== 60S ribosomal protein L11a, putative (PF3D7_0719600) in Plasmodium falciparum [Q8IBQ6] ==

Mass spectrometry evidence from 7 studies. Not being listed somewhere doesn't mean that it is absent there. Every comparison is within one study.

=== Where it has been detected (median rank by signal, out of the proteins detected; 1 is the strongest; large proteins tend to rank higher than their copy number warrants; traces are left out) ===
gametocytes: rank 140 of 4300 (1 study)
asexual blood stage (Plasmodium falciparum with Homo sapiens): rank 350 of 5900 (1 study)
cultured cells: rank 310 of 3500 (3 studies, 150 to 630)
cultured cells (Plasmodium falciparum with Homo sapiens): rank 600 of 2500 (1 study)
stage V gametocytes: rank 710 of 2300 (1 study)

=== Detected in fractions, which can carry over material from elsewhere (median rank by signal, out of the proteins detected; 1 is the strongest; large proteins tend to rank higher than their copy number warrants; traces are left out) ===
gametocytes, 25-35% sucrose fraction: rank 340 of 1600 (1 study)
gametocytes, 35-45% sucrose fraction: rank 360 of 1700 (1 study)
gametocytes, 45-60% sucrose fraction: rank 430 of 1700 (1 study)